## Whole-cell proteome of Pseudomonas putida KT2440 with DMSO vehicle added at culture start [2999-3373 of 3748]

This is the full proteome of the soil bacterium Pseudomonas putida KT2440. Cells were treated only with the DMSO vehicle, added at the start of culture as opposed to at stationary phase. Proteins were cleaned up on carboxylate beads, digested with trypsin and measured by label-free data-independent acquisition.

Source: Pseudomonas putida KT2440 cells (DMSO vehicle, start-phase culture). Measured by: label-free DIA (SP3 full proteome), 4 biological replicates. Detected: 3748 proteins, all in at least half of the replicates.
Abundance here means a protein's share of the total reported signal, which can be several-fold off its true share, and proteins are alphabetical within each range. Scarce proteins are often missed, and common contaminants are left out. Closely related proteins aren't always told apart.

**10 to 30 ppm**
gene name,protein name
acoC,Dihydrolipoyllysine-residue acetyltransferase component of acetoin cleaving system
agmR,Glycerol metabolism activator
algE,Alginate production protein AlgE
aprDA,Alkaline protease secretion transporter ATP-binding protein
arsH,ArsH protein
aruR,Transcriptional regulatory protein AruR
bluB,"5,6-dimethylbenzimidazole synthase"
ccoQ-II,"Cytochrome c oxidase subunit, cbb3-type"
cdsA,Phosphatidate cytidylyltransferase
citN,Citrate transporter
cobA,uroporphyrinogen-III C-methyltransferase
cobK,Precorrin-6x reductase
cobM,Precorrin-4 C(11)-methyltransferase
codB,Cytosine transporter
crp,DNA-binding transcriptional dual regulator
cyaA,Adenylate cyclase
czcR-III,Response regulator
dadA1,D-amino acid dehydrogenase 1
dctB,histidine kinase
djlA,DnaJ-like protein DjlA
dmoA-II,Dimethyl-sulfide monooxygenase
dsbD-II,Thiol:disulfide interchange protein DsbD
elaA,Acyltransferase
emrA,Multidrug efflux transport system-membrane fusion protein
fcs,Feruloyl-CoA-synthetase
fdoI,"Formate dehydrogenase-O, gamma subunit"
fkl,Peptidyl-prolyl cis-trans isomerase
flgA,Flagella basal body P-ring formation protein FlgA
flgD,Basal-body rod modification protein FlgD
flgM,Negative regulator of flagellin synthesis
fnrB,"Transcriptional regulator with 4Fe-4S cluster, Crp/Fnr family"
folA,Dihydrofolate reductase
ftsQ,Cell division protein FtsQ
fucD,L-fuconate dehydratase
galP-IV,Porin-like protein
gbd,4-hydroxybutyrate dehydrogenase
gcdR,"Transcriptional activator of gcdH, LysR family"
gcl,Glyoxylate carboligase
glcD,"Glycolate oxidase, putative FAD-linked subunit"
glcE,"Glycolate oxidase, putative FAD-binding subunit"
hicB,HicB protein
hmuV,Hemin import ATP-binding protein HmuV
htrG,Signal transduction protein
hutF,Probable formiminoglutamate deiminase
ilvA-I,L-threonine dehydratase
iorA-I,Isoquinoline 1-oxidoreductase subunit alpha
ku,Non-homologous end joining protein Ku
lcdH,L-carnitine dehydrogenase
lhgO,L-2-hydroxyglutarate oxidase
lip,Lipase
mdeA,L-methionine gamma-lyase
mexB,Efflux pump membrane transporter
moaB-II,Molybdenum cofactor biosynthesis protein B
moaD,Molybdopterin synthase sulfur carrier subunit
modC,Molybdenum import ATP-binding protein ModC
mqsA,Antitoxin of the type II toxin-antitoxin MqsRA system and DNA-binding transcriptional repressor
mrpE,"Multicomponent potassium-proton antiporter, subunit E"
mtfA,Glucose-regulated peptidase
mtgA,Biosynthetic peptidoglycan transglycosylase
nfnB,"6,7-dihydropteridine reductase"
nicB,Nicotinate dehydrogenase subunit B
nicX,"2,5-dihydroxypyridine 5,6-dioxygenase"
nikD,Nickel import ATP-binding protein NikD
nirB,Nitrite reductase
opmQ,Pyoverdine export outer membrane protein OpmQ
oprB-II,Carbohydrate-selective porin
oruR,"Transcriptional regulator, ornithine utilization"
paaE,"Ring 1,2-phenylacetyl-CoA epoxidase, reductase subunit"
paaG,"1,2-epoxyphenylacetyl-CoA isomerase"
paoC,"Promiscuous aromatic aldehyde dehydrogenase, molybdopterin-binding subunit"
pcaG,"Protocatechuate 3,4-dioxygenase alpha chain"
pcaT,Alpha-ketoglutarate permease
pedH,Quinoprotein alcohol dehydrogenase PedH
pfeS-II,histidine kinase
pgpA,Phosphatidylglycerophosphatase A
phnN,"Ribose 1,5-bisphosphate phosphokinase PhnN"
phnX,Phosphonoacetaldehyde hydrolase
pilD,Prepilin leader peptidase/N-methyltransferase
plsY,Glycerol-3-phosphate acyltransferase
pntAB,proton-translocating NAD(P)(+) transhydrogenase
potF-I,Putrescine-binding periplasmic protein
ppiC-I,Peptidyl-prolyl cis-trans isomerase C (Rotamase C)
PP_0042,DUF2790 domain-containing protein
PP_0080,NAD(P)-binding domain-containing protein
PP_0093,Zinc protease protein
PP_0131,cyclic-guanylate-specific phosphodiesterase
PP_0136,Inhibitor of vertebrate lysozyme
PP_0170,"ABC transporter, periplasmic binding protein"
PP_0176,Efflux transporter
PP_0182,Uncharacterized protein
PP_0195,TIGR02444 family protein
PP_0204,"Transcriptional regulator, GntR family"
PP_0216,Sensory box/GGDEF family protein
PP_0242,"Transcriptional regulator, TetR family"
PP_0274,Transcriptional regulator containing HTH domain
PP_0309,4-vinyl reductase 4VR domain-containing protein
PP_0317,Methyl-accepting chemotaxis transducer
PP_0353,Exonuclease
PP_0355,Response regulator
PP_0371,"Transcriptional regulator, LysR family"
PP_0385,Serine acetyltransferase
PP_0496,Sodium/alanine symporter
PP_0502,HTH hxlR-type domain-containing protein
PP_0535,Outer membrane ferric siderophore receptor
PP_0546,Sigma-54 dependent transcriptional regulator
PP_0549,Lipoprotein
PP_0563,Response regulator
PP_0583,"Transcriptional regulator, AraC family"
PP_0615,"Branched-chain amino acid ABC transporter, ATP-binding protein"
PP_0616,"Branched-chain amino acid ABC transporter, ATP binding protein"
PP_0619,"Branched-chain amino acid ABC transporter, periplasmic amino acid-binding protein"
PP_0620,GntR family transcriptional regulator
PP_0629,Cobalt transport protein CbiM
PP_0639,DUF4276 family protein
PP_0661,Transcriptional regulator AmpR
PP_0662,Threonine synthase
PP_0670,"Transporter, bile acid/Na+ symporter family"
PP_0683,Cation transporter
PP_0698,"Transcriptional regulator, LysR family"
PP_0705,DNA-3-methyladenine glycosylase
PP_0708,Betaine-aldehyde dehydrogenase
PP_0716,HlyD family secretion protein
PP_0718,Sulfate transporter
PP_0758,Abasic site processing protein
PP_0770,PemI-like protein
PP_0798,GGDEF domain protein
PP_0801,Secreted protein
PP_0862,PKHD-type hydroxylase PP_0862
PP_0866,Transmembrane sensor
PP_0870,"Glycine betaine/carnitine/choline ABC transporter, periplasmic binding protein"
PP_0899,Ferredoxin reductase
PP_0921,"Transcriptional regulator, ArsR family"
PP_0993,DUF2282 domain-containing protein
PP_1006,Outer membrane heme receptor
PP_1080,Oxidoreductase molybdopterin-binding
PP_1106,DNA ligase-associated DEXH box helicase
PP_1165,Aldose 1-epimerase
PP_1182,histidine kinase
PP_1192,"Acetyltransferase, GNAT family"
PP_1194,Uncharacterized protein
PP_1253,"Transcriptional regulator, ArsR family"
PP_1257,1-pyrroline-4-hydroxy-2-carboxylate deaminase
PP_1269,Universal stress protein family
PP_1273,Multidrug efflux MFS outer membrane protein
PP_1276,Uncharacterized protein
PP_1391,"Transcriptional regulator, LysR family"
PP_1393,Transcriptional regulator
PP_1407,Sulfate transporter
PP_1421,Sensor protein QseC
PP_1422,HDOD domain-containing protein
PP_1442,Proteinase inhibitor I42 chagasin domain-containing protein
PP_1452,MutT/nudix family protein
PP_1538,Phage-related protein
PP_1567,Capsid protein
PP_1586,Killer protein
PP_1587,NhaP-type Na+/H+ and K+/H+ antiporters
PP_1637,"Transcriptional regulator, LysR family"
PP_1683,"Transcriptional regulator, MarR family"
PP_1688,"Transcriptional regulator, LysR family"
PP_1698,Major facilitator family transporter
PP_1716,"Transcriptional regulator, Cro/CI family"
PP_1727,"Transcriptional regulator, GntR family"
PP_1728,Mechanosensitive ion channel protein
PP_1736,PNPLA domain-containing protein
PP_1740,Beta (1-6) glucans synthase
PP_1745,"Oxidoreductase, short chain dehydrogenase/reductase family"
PP_1749,GNAT family acetyltransferase
PP_1762,TenA family transcriptional regulator
PP_1788,Uncharacterized protein
PP_1793,"Glycosyl transferase, group 2 family protein"
PP_1817,"Oxidoreductase, short-chain dehydrogenase/reductase family"
PP_1834,Uncharacterized protein
PP_1835,Uncharacterized protein
PP_1853,"Transcriptional regulator, LysR family"
PP_1926,Phosphotyrosine-protein phosphatase
PP_1936,KAP NTPase domain-containing protein
PP_1944,Aminomethyltransferase
PP_1948,Benzaldehyde dehydrogenase
PP_1952,Metallo-beta-lactamase family protein
PP_1954,Beta-lactamase-related domain-containing protein
PP_1955,Cytochrome P450 family protein
PP_1961,HTH tetR-type domain-containing protein
PP_1978,"Transcriptional regulator, TetR family"
PP_2004,"Transcriptional regulator, AraC family"
PP_2020,Lipoprotein
PP_2023,Glutathione S-transferase family protein
PP_2028,VWFA domain-containing protein
PP_2030,DUF4381 domain-containing protein
PP_2045,Metallo-beta-lactamase family protein
PP_2046,"Transcriptional regulator, LysR family"
PP_2097,Sensory box protein
PP_2141,ABC transporter ATP-binding protein
PP_2157,Sensor protein
PP_2167,PhoD-like phosphatase
PP_2172,Glycine-rich protein
PP_2176,"Transcriptional regulator, LysR family"
PP_2237,DUF3182 family protein
PP_2254,"Transcriptional regulator, GntR family"
PP_2257,Aerotaxis receptor
PP_2352,Cell division protein ZapE
PP_2363,Spore coat protein U domain-containing protein
PP_2413,GGDEF family protein
PP_2431,"Transcriptional regulator, LysR family"
PP_2479,Cytochrome c family protein
PP_2484,"Transcriptional regulator, ArsR family"
PP_2485,Luciferase-like domain-containing protein
PP_2534,"Transcriptional regulator, LysR family"
PP_2539,"Transcriptional regulator, LysR family"
PP_2547,"Transcriptional regulator, LysR family"
PP_2551,"Transcriptional regulator, LysR family"
PP_2553,Major facilitator family transporter
PP_2555,Methyltransferase type 12
PP_2557,Sensory box protein
PP_2600,FAD-dependent oxidoreductase 2 FAD binding domain-containing protein
PP_2609,"Transcriptional regulator, IclR family"
PP_2640,"Acetyltransferase, GNAT family"
PP_2641,Iron-sulfur cluster-binding protein
PP_2649,"Transcriptional regulator, LysR family"
PP_2668,"ABC efflux transporter, ATP-binding protein"
PP_2683,histidine kinase
PP_2690,DUF3726 domain-containing protein
PP_2707,Exodeoxyribonuclease III
PP_2716,protein-tyrosine-phosphatase
PP_2738,Transcriptional regulator
PP_2741,Small-conductance mechanosensitive channel
PP_2770,Leucine-binding protein domain-containing protein
PP_2794,"Oxidoreductase, short chain dehydrogenase/reductase family"
PP_2824,"Transcriptional regulator, TetR family"
PP_2864,MmcQ/YjbR family DNA-binding protein
PP_2873,UPF0145 protein PP_2873
PP_2889,Transmembrane regulator PrtR
PP_2900,Fe2+ zn2+ uptake regulation protein
PP_2921,Carboxyltransferase domain-containing protein
PP_2948,"Transcriptional regulator, GntR family"
PP_2952,"Transcriptional regulator, LysR family"
PP_2959,Alkylhydroperoxidase AhpD domain protein
PP_2961,"Transcriptional regulator, LysR family"
PP_2962,"Alcohol dehydrogenase, zinc-containing"
PP_2964,Transposase
PP_2984,Uncharacterized protein
PP_2988,"Alcohol dehydrogenase, zinc-containing"
PP_2994,"Oxidoreductase, FMN-binding"
PP_2997,CnmA
PP_3006,"RNA polymerase sigma-70 factor, ECF subfamily"
PP_3026,Phage recombinase
PP_3032,DNA-binding protein Roi-related protein
PP_3062,"Pyocin R2_PP, tail length determination protein"
PP_3075,Transcriptional regulator
PP_3102,Tsi6 domain-containing protein
PP_3105,Uncharacterized protein
PP_3171,Luciferase-like domain-containing protein
PP_3174,Oxidoreductase
PP_3188,GGDEF domain-containing protein
PP_3191,Threonine ammonia-lyase / dehydratase
PP_3196,Nodulation protein d1
PP_3213,"ABC transporter, periplasmic binding component-related protein"
PP_3219,Alkansulfonate monooxygenase
PP_3223,"ABC transporter, periplasmic binding protein"
PP_3258,Acetylglucosaminylphosphatidylinositol deacetylase
PP_3259,Acyl-CoA dehydrogenase-related protein
PP_3261,"Phosphotransferase system, HPr-related protein"
PP_3348,GGDEF domain protein
PP_3363,Thymidylate kinase
PP_3402,DUF1652 domain-containing protein
PP_3403,"Quercetin 2,3-dioxygenase"
PP_3429,histidine kinase
PP_3466,"ABC efflux transporter, permease/ATP-binding protein"
PP_3528,"ABC transporter, periplasmic substrate-binding protein"
PP_3532,"Transcriptional regulator, AsnC family"
PP_3552,histidine kinase
PP_3553,AMP-binding domain protein
PP_3555,Transmembrane sensor
PP_3562,Cell wall hydrolase SleB domain-containing protein
PP_3598,Peptidase C26
PP_3605,"Transcriptional regulator, LysR family"
PP_3624,Solute-binding protein family 3/N-terminal domain-containing protein
PP_3632,"Transcriptional regulator, LysR family"
PP_3634,"Acetyltransferase, GNAT family"
PP_3645,L-proline amide hydrolase
PP_3647,Oxidoreductase
PP_3648,Carboxymuconolactone decarboxylase family protein
PP_3654,Leucine-responsive regulatory protein
PP_3703,AbiJ-NTD3 domain-containing protein
PP_3710,DUF6957 domain-containing protein
PP_3726,Enoyl-CoA hydratase/isomerase family protein
PP_3728,histidine kinase
PP_3767,Uncharacterized protein
PP_3774,Alginate lyase 2 domain-containing protein
PP_3841,"Transcriptional regulator, MerR family"
PP_3909,Uncharacterized protein
PP_3930,Glycine zipper domain-containing protein
PP_3934,"Transcriptional regulator, LysR family"
PP_3960,"Transcriptional regulator, TetR family"
PP_3972,"Oxidoreductase, short chain dehydrogenase/reductase family"
PP_3974,"Transcriptional regulator, LysR family"
PP_4070,RNA polymerase subunit sigma-70
PP_4107,"Transcriptional regulator, LysR family"
PP_4152,PIN domain-containing protein
PP_4155,Amine oxidase
PP_4156,"Transcriptional regulator, LysR family"
PP_4176,5-oxo-L-prolinase
PP_4236,Thiol:disulfide interchange protein dsbE
PP_4291,Nucleoside-specific outer membrane channel protein Tsx
PP_4328,Flagellar hook-length control protein-like C-terminal domain-containing protein
PP_4412,Uncharacterized protein
PP_4463,Carbon-nitrogen hydrolase family protein
PP_4465,Porin
PP_4468,"Transcriptional regulator, Cro/CI family"
PP_4522,"Transcriptional regulator, LysR family"
PP_4553,"RNA polymerase sigma-70 factor, ECF subfamily"
PP_4572,DUF748 domain-containing protein
PP_4587,UPF0260 protein PP_4587
PP_4660,"Transcriptional regulator, LysR family"
PP_4665,(S)-ureidoglycine aminohydrolase cupin domain-containing protein
PP_4668,"Transcriptional regulator, LysR family"
PP_4690,Rieske 2Fe-2S family protein
PP_4763,GCN5-related N-acetyltransferase
PP_4792,DUF218 domain-containing protein
PP_4859,"Transcriptional regulator, TetR family"
PP_4861,Uncharacterized protein
PP_4929,"Transcriptional regulator, LysR family"
PP_4978,Uncharacterized protein
PP_5119,"Transcriptional regulator, TetR family"
PP_5211,Gamma-glutamylcyclotransferase
PP_5218,DedA family protein
PP_5221,UPF0178 protein PP_5221
PP_5263,GGDEF domain protein
PP_5274,DUF1127 domain-containing protein
PP_5293,Orotate phosphoribosyltransferase
PP_5323,"Peptidase, M23/M37 family"
PP_5327,Phosphate transport system permease protein PstA
PP_5342,"Transcriptional regulator, GntR family"
PP_5343,Transcriptional regulator
PP_5363,DUF3617 domain-containing protein
PP_5393,Metal-binding chaperone
PP_5410,"Transcriptional regulator, DeoR family"
PP_5433,NADH:ubiquinone oxidoreductase subunit 2
PP_5479,"Transcriptional regulator HTH, LysR family"
PP_5483,DUF4145 domain-containing protein
PP_5487,Uncharacterized protein
PP_5557,Uncharacterized protein
PP_5591,Uncharacterized protein
PP_5635,Uncharacterized protein
PP_5644,Uncharacterized protein
PP_5652,SMI1/KNR4 family protein
PP_5676,Uncharacterized protein
PP_5717,Uncharacterized protein
puuA-I,Glutamate-putrescine ligase
puuR,DNA-binding transcriptional repressor PuuR-putrescine
pvdH,Diaminobutyrate-2-oxoglutarate transaminase
pvdJ,Non-ribosomal peptide synthetase (Subunit of ferribactin synthase)
pvdQ,Acyl-homoserine lactone acylase PvdQ
recN,DNA repair protein RecN
recO,DNA repair protein RecO
res,Toxin Res
rlpA,Endolytic peptidoglycan transglycosylase RlpA
rnfG,Ion-translocating oxidoreductase complex subunit G
rnz,Ribonuclease Z
scpC,Propionyl-CoA:succinate CoA transferase
tilS,tRNA(Ile)-lysidine synthase
tusE,Sulfurtransferase
upxB,Phosphatase
vdh,Vanillin dehydrogenase
wbpL,Glycosyl transferase WbpL
xseB,Exodeoxyribonuclease 7 small subunit
yaiW,Lipoprotein required for swarming
ybhD,DNA-binding transcriptional regulator
yegH,Transporter
yehX,ABC transporter ATP-binding subunit
ygiD,"4,5-DOPA-dioxygenase"
yheT,Hydrolase
yhiN,Oxidoreductase with FAD/NAD(P)-binding domain
yigI,Thioesterase domain-containing protein
yijP,Phosphoethanolamine transferase CptA
yjjV,Hydrolase